## Mus musculus Isy1 Pre-mRNA-splicing factor ISY1 homolog

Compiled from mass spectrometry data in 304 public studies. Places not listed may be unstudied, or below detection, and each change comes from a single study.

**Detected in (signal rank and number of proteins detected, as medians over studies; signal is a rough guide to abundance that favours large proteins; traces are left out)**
- astrocytes — rank 890 of 6200 (1 study)
- T-cell blasts — rank 760 of 4100 (1 study)
- orthotopic ovarian tumor — rank 540 of 930 (1 study)
- lymph node T cells — rank 1500 of 7000 (1 study)
- colon epithelium (Mus musculus with Citrobacter rodentium) — rank 1400 of 6300 (1 study)
- hematopoietic progenitor cells — rank 1600 of 6600 (1 study)
- renal proximal tubule cells — rank 980 of 2000 (1 study)
- small intestine epithelium — rank 1500 of 4900 (1 study)
- Pfa1 cells — rank 1400 of 4100 (1 study)
- cortical GFP-negative cells — rank 1600 of 4700 (1 study)
- pancreatic cancer cells — rank 1900 of 7100 (1 study)
- lung adenocarcinoma cells — rank 1700 of 5500 (1 study)
- retinal progenitor cells — rank 1600 of 4700 (1 study)
- CD8+ T cells — rank 1900 of 6600 (13 studies, middle half 1800 to 2200)
- blood progenitor cells — rank 2100 of 8300 (1 study)
- MEF cells — rank 1700 of 5100 (1 study)
- hepatoma cells — rank 2200 of 8600 (1 study)
- mast cells — rank 2000 of 6600 (1 study)
- spinal cord stem cell cultures — rank 1800 of 4900 (1 study)
- Th2 cells — rank 2200 of 7200 (2 studies, 1900 to 2500)
- activated CD4+ T cells — rank 1800 of 4600 (2 studies, 1700 to 1900)
- preCFU-E bone marrow progenitors — rank 1800 of 4400 (1 study)
- spermatogonia — rank 2100 of 5900 (2 studies, 2000 to 2200)
- CD4+ T cells — rank 2300 of 7100 (7 studies, 1100 to 2800)
- kidney medullary cells — rank 1800 of 4200 (1 study)
- preMegE bone marrow progenitors — rank 1800 of 4200 (1 study)
- Ba/F3 cells — rank 2000 of 5300 (2 studies, 1500 to 2500)
- pancreatic epithelial cells — rank 2000 of 5400 (1 study)
- Th17 cells — rank 2200 of 6000 (1 study)
- head — rank 2100 of 5800 (1 study)
- naive CD4+ T cells — rank 1700 of 3800 (1 study)
- pluripotent stem cells — rank 2400 of 7000 (1 study)
- natural killer cells — rank 2000 of 4600 (2 studies, 1600 to 2300)
- dorsal root ganglion macrophages — rank 1200 of 1900 (1 study)
- Neuro-2a cells — rank 2500 of 7200 (2 studies, 1500 to 3400)
- spermatocytes — rank 2400 of 7000 (1 study)
- small cell lung cancer cells — rank 2200 of 5700 (1 study)
- Hoxb8 progenitor cells — rank 2000 of 4800 (1 study)
- posterior presomitic mesoderm — rank 2500 of 7400 (1 study)
- embryonic stem cells — rank 2100 of 5000 (23 studies, middle half 1900 to 2600)
- CGR8 cells — rank 2300 of 6000 (1 study)
- activated B cells — rank 2600 of 7800 (2 studies, 2200 to 3000)
- femur — rank 2400 of 6200 (1 study)
- mammary tumor cells — rank 1600 of 2700 (1 study)
- MH22a cells — rank 2400 of 6300 (1 study)
- anterior presomitic mesoderm — rank 2600 of 7500 (1 study)
- leukemia stem cells — rank 2400 of 6100 (2 studies, 2100 to 2700)
- somites — rank 2600 of 7500 (1 study)
- embryo head — rank 2600 of 7400 (1 study)
- embryo — rank 2300 of 5700 (1 study)
- B cells — rank 2400 of 6000 (3 studies, 1200 to 4300)
- neural stem cells — rank 2400 of 6000 (2 studies, 1700 to 3200)
- BMA3.1A7 cells — rank 2400 of 5500 (1 study)
- E0771 cells — rank 2500 of 6000 (1 study)
- T cells — rank 2500 of 6100 (3 studies, 1600 to 2600)
- retina — rank 2400 of 5400 (4 studies, 1400 to 4100)
- pancreatic cancer organoids — rank 2300 of 5100 (1 study)
- splenic red pulp macrophages — rank 2600 of 6400 (1 study)
- cytotoxic T cells — rank 2700 of 6600 (5 studies, 2400 to 3500)
- bone marrow neutrophils — rank 2000 of 3700 (2 studies, 1900 to 2200)
- peritoneal exudate cells — rank 2300 of 4700 (1 study)
- activated T cells — rank 1600 of 2300 (1 study)
- fibroblasts — rank 3000 of 7900 (1 study)
- bone marrow pro/pre-B cells — rank 2200 of 4200 (1 study)
- spleen — rank 3000 of 8100 (7 studies, 1900 to 3700)
- mIMCD-3 cells — rank 2400 of 5100 (2 studies, 1800 to 3000)
- round spermatids — rank 2600 of 6100 (2 studies, 2600 to 2700)
- pelvis — rank 2600 of 6100 (1 study)
- spleen T cells — rank 1900 of 3300 (1 study)
- naive CD8+ T cells — rank 2300 of 4700 (2 studies, 2100 to 2500)
- intestinal crypts — rank 2200 of 4100 (1 study)
- ML-1 cells — rank 2800 of 7000 (1 study)
- hepatocytes — rank 2800 of 6600 (3 studies, 760 to 4600)
- inhibitory forebrain neurons — rank 2100 of 3800 (1 study)
- cerebral cortex — rank 2900 of 7000 (3 studies, 2100 to 3500)
- activated splenocytes — rank 2500 of 5000 (1 study)
- MutuDC cells — rank 2800 of 6400 (1 study)
- cardiac outflow tract — rank 2700 of 6200 (1 study)
- spleen B cells — rank 2700 of 5900 (2 studies, 2300 to 3000)
- B16-F10 cells — rank 3000 of 7400 (1 study)
- liver-recruited macrophages — rank 2400 of 4600 (1 study)
- intestine — rank 3100 of 7800 (2 studies, 2100 to 4100)
- marginal zone B cells — rank 2500 of 4900 (1 study)
- splenic marginal zone B cells — rank 2500 of 4900 (1 study)
- thymus — rank 3100 of 7900 (2 studies, 2900 to 3400)
- peritoneal mast cells — rank 2400 of 4700 (1 study)
- J774A.1 cells — rank 2700 of 5900 (1 study)
- pre-B cells — rank 1900 of 3000 (2 studies, 1800 to 2100)
- forearm bone — rank 2900 of 6400 (1 study)
- primary myoblasts — rank 2300 of 4100 (1 study)
- embryonic fibroblasts — rank 2900 of 6600 (14 studies, middle half 2800 to 3300)
- peritoneal macrophages — rank 3000 of 6800 (1 study)
- cortical neurons — rank 2800 of 5800 (4 studies, 2500 to 3700)
- NIH-3T3 cells — rank 2900 of 6200 (4 studies, 2000 to 3200)
- glomerular endothelial cells — rank 2400 of 4000 (1 study)
- glomerulus — rank 3000 of 6300 (3 studies, 2600 to 4300)
- diaphragm — rank 3000 of 6100 (1 study)
- lung neutrophils — rank 2400 of 4000 (2 studies)
- blood basophils — rank 2300 of 3700 (1 study)
- GT1-7 cells — rank 2500 of 4200 (1 study)
- gastruloids — rank 2800 of 5000 (1 study)
- microglia — rank 3100 of 6300 (7 studies, 1400 to 4000)
- Hepa 1-6 cells — rank 3100 of 6100 (2 studies, 2000 to 4200)
- neuroblastoma tumor — rank 3600 of 8200 (2 studies, 3000 to 4100)
- BV-2 cells — rank 3100 of 6200 (3 studies, 2000 to 4100)
- morula — rank 2600 of 4300 (2 studies, 1800 to 3400)
- lung fibroblasts — rank 3300 of 7100 (1 study)
- cerebellum — rank 3300 of 6700 (4 studies, 2600 to 4600)
- AML cells — rank 3000 of 5600 (1 study)
- iKras PDAC cells — rank 2900 of 5100 (1 study)
- blastocyst — rank 2700 of 4400 (3 studies, 2500 to 3100)
- immortalized bone marrow-derived macrophages — rank 2900 of 5100 (3 studies, 2300 to 3200)
- ovary — rank 3400 of 6900 (2 studies, 3300 to 3500)
- RAW264.7 cells — rank 3100 of 5700 (2 studies, 2700 to 3500)
- blood myeloid cells — rank 3200 of 6000 (1 study)
- pancreatic islets — rank 3500 of 7200 (4 studies, 2700 to 4400)
- intestinal organoids — rank 3000 of 5300 (2 studies, 2700 to 3400)
- colon epithelial cells — rank 3200 of 5800 (4 studies, 2300 to 3300)
- muscle stem cells — rank 3200 of 5900 (2 studies, 2900 to 3600)
- gonadal adipose tissue — rank 3400 of 6400 (1 study)
- aorta — rank 2900 of 4800 (1 study)
- skeletal muscle — rank 3700 of 7500 (2 studies, 3100 to 4300)
- intestinal epithelial cells — rank 3600 of 7300 (1 study)
- bone marrow inflammatory monocytes — rank 3500 of 6700 (1 study)
- striatum — rank 3700 of 7700 (2 studies, 3100 to 4300)
- heart — rank 3000 of 4900 (5 studies, 1800 to 4300)
- testis — rank 3800 of 7800 (4 studies, 3700 to 5900)
- macrophages — rank 3200 of 5500 (2 studies, 3200 to 3300)
- spinal cord macrophages — rank 4000 of 8400 (1 study)
- liver sinusoidal endothelial cells — rank 3600 of 6500 (1 study)
- large intestine — rank 3800 of 7300 (1 study)
- bone marrow-derived macrophages — rank 3500 of 6300 (6 studies, 2200 to 3900)
- liver — rank 3600 of 6800 (21 studies, middle half 2700 to 4300)
- neocortex — rank 3200 of 5100 (1 study)
- γδT17 cells — rank 3500 of 6100 (1 study)
- C2C12 cells — rank 3900 of 7200 (1 study)
- brain endothelial cells — rank 3400 of 5500 (1 study)
- LLC cells — rank 3400 of 5500 (1 study)
- LM3 cells — rank 3500 of 5800 (1 study)
- immortalized macrophages — rank 3200 of 4900 (1 study)
- colon — rank 4400 of 8800 (3 studies, 2600 to 5700)
- embryonic cerebral cortex — rank 3700 of 6200 (2 studies, 3600 to 3800)
- brown adipose tissue — rank 3600 of 5700 (2 studies, 3000 to 4100)
- hippocampus — rank 4000 of 7300 (5 studies, 2600 to 5200)
- MII oocytes — rank 3400 of 5200 (2 studies, 3200 to 3600)
- forebrain excitatory neurons — rank 3200 of 4700 (1 study)
- lung — rank 3800 of 6300 (9 studies, middle half 3400 to 4100)
- forebrain — rank 4200 of 7600 (1 study)
- late 1-cell embryo — rank 3600 of 5200 (2 studies, 3400 to 3700)
- podocytes — rank 4200 of 7400 (1 study)
- late 2-cell embryo — rank 3600 of 5200 (2 studies, 3500 to 3600)
- spinal cord neural stem cells — rank 3600 of 5400 (1 study)
- glomeruli — rank 4900 of 9700 (1 study)
- preosteoclasts — rank 3700 of 5600 (1 study)
- brain — rank 4400 of 7700 (6 studies, 3400 to 6000)
- bEnd.3 cells — rank 3800 of 5600 (1 study)
- gonadal white adipocytes — rank 4500 of 7600 (1 study)
- kidney — rank 4500 of 7700 (6 studies, 3400 to 5100)
- stomach — rank 4600 of 7700 (3 studies, 4200 to 4800)
- bone marrow — rank 4600 of 7600 (2 studies, 4300 to 4900)
- subcutaneous white adipose tissue — rank 4500 of 7100 (2 studies, 3900 to 5000)
- IMG microglial cells — rank 4700 of 7700 (2 studies)
- kidney glomerulus — rank 5100 of 8800 (1 study)
- cultured microglia — rank 4700 of 7000 (1 study)
- kidney tubules — rank 4600 of 6600 (1 study)
- small intestine — rank 4700 of 6900 (1 study)
- pancreas — rank 5400 of 7900 (1 study)

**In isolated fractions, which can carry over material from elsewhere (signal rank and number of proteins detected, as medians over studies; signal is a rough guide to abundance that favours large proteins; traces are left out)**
- liver, pericentric heterochromatin — rank 380 of 2100 (1 study)
- T-cell blasts, T-cell immunological synaptosomes — rank 590 of 3300 (1 study)
- embryonic stem cells, nucleus — rank 770 of 4900 (2 studies, 600 to 940)
- brain, pericentric heterochromatin — rank 590 of 2800 (1 study)
- T-cell blasts, exosomes — rank 680 of 3500 (1 study)
- pluripotent stem cells, chromatin — rank 870 of 5600 (1 study)
- liver, nucleus — rank 700 of 2800 (1 study)
- brain, nucleus — rank 750 of 3100 (1 study)
- forebrain excitatory neurons, nucleus — rank 640 of 2100 (1 study)
- embryonic stem cells, nuclear extract — rank 990 of 3800 (1 study)
- embryonic stem cells, chromatin — rank 1000 of 3500 (3 studies, 910 to 1500)
- C2C12 cells, nucleus — rank 1300 of 5800 (1 study)
- early differentiated embryonic stem cells, chromatin — rank 1200 of 4200 (1 study)

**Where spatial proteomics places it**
- nucleus, non-chromatin — E14TG2a cells

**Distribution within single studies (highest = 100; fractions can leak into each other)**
- microglia 100, BV-2 cells 21, cultured microglia 12
- liver 100, gonadal adipose tissue 50, kidney 48, small intestine 47, down to spleen 20
- fractions of neural stem cells: nucleus 100, whole 36, cytosol 31
- cerebellum 100, olfactory bulb 69, hippocampus 62, frontal cortex 59, down to septum 49

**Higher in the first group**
- blastocysts from C57BL/6J female x PWK/PhJ male mice, cultured in vitro from 8-cell embryos vs full-grown oocytes of C57BL/6J female mice | blastocyst vs full-grown oocyte | quantified only in Blastocyst (n=2)
- mouse embryonic fibroblasts and early iPSC colonies during reprogramming with Yamanaka factors | CYLD-deficient vs wild-type, day 4 of reprogramming | 1.7× (n=3)
- immortalized mouse embryonic fibroblasts | Clpp knockout vs control, both with non-targeting siRNA | quantified only in CLPP KO (n=3)
- immortalized mouse embryonic fibroblasts | Lonp1 siRNA knockdown (48 h) vs non-targeting siRNA | quantified only in LONP1 KD (n=3)
- intestinal epithelial cells isolated from the colon of mice | wild-type Citrobacter rodentium infection vs uninfected | 1.6× (n=2)
- kidney of adult male C57BL/6 mice | sepsis-associated acute kidney injury vs sepsis without kidney injury, both 24 h after LPS | 1.6× (n=6)
- mouse NIH-3T3 fibroblasts | valinomycin with oleic acid vs valinomycin alone | quantified only in Valinomycin + oleic acid (n=3)

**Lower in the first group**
- membrane fraction of bone marrow cells from INR leukemic mice co-cultured with bone marrow endothelial cells | Compound 27 Elovl1 inhibitor (7 days) vs vehicle | 1.5× (n=3)
- in vitro activated cytotoxic T lymphocytes from mouse, maintained in IL-2 | cycloheximide vs none, during 4.5 h anti-CD3 restimulation, wild type | 1.7× (n=4)
- mouse E14Tg2a embryonic stem cells | 2iL to serum/LIF for 3 days vs 2iL | 1.7× (n=3)
- mouse EPP2 pancreatic cancer cells with doxycycline-induced Cas9 | Ctu1 knockout vs control, both with 50 nM rapamycin | 1.6× (n=5)
- mouse EPP2 pancreatic cancer cells with doxycycline-induced Cas9 | 50 nM rapamycin (40 h) vs DMSO in Ctu1 knockout cells | 1.6× (n=5)
- neutrophils differentiated from mouse Hoxb8 cells for 4 days vs mouse Hoxb8 cell-derived progenitors, before differentiation | day 4 neutrophils vs day 0 progenitors, control cells | 1.8× (n=3)
- mini-gut organoids grown from mouse Lgr5+ intestinal stem cells in Matrigel | differentiated enterocyte-like state (Wnt inhibition with IWP-2) vs crypt-like state (Wnt stimulation with CHIR99021) | 1.6× (n=3)
- pancreatic islets of female mice | beta-cell Vps41 knockout vs floxed control | 1.7× (n=3)

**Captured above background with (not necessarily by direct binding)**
- streptavidin pull-downs of EdU-labelled DNA-bound proteins from murine polyomavirus-infected C57 mouse embryonic fibroblasts | EdU pulse-chase (2 h) vs DMSO control with 2 h chase | quantified only in Chase EdU (n=5)
- streptavidin pull-downs from mouse embryonic stem cells expressing a p300 proximity-labelling fusion | biotin-labelled p300 proximity pull-down vs no-biotin control | 73× (n=6)
- streptavidin pull-downs from mouse embryonic stem cells | mTurbo-RBM7 (10 min biotin) vs untagged cells (10 min biotin) | quantified only in RBM7 10 min (n=3)
- anti-KLF5 and control IgG immunoprecipitations from mouse E14 embryonic stem cells | KLF5 antibody pull-down vs IgG control | quantified only in ESC KLF5 (n=3)
- streptavidin pull-downs from mouse gastruloids expressing a p300 proximity-labelling fusion | biotin-labelled p300 proximity pull-down vs no-biotin control | 6.4× (n=3)
- streptavidin pull-downs with biotinylated RNA oligonucleotides from lysate of mouse NSC-34 cells | Biotin-pd7SK pull-down vs scrambled Biotin-scr control | 3.5× (n=3)
- anti-KLF5 and control IgG immunoprecipitations from mouse trophoblast stem cells | KLF5 antibody pull-down vs IgG control | quantified only in TSC KLF5 (n=3)

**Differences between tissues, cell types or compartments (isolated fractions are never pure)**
- Mus musculus | cerebellum vs frontal cortex | 1.7× higher (n=8)
- Mus musculus | GFP-positive interneurons vs GFP-negative cells, both sham | 1.9× lower (n=6)
- Mus musculus nuclear extract | lung vs liver, ZT7 | 2.6× lower (n=3)
- mouse neural stem cells | nucleus vs whole cell input | 2.7× higher (n=4)
- mouse neural stem cells | nucleus vs cytosol | 3× higher (n=4)
- Mus musculus T-cell blasts | exosomes vs parental cell lysate | 2.7× lower (n=3)
- Mus musculus T-cell blasts | exosomes vs parental cell lysate | 1.8× higher (n=3)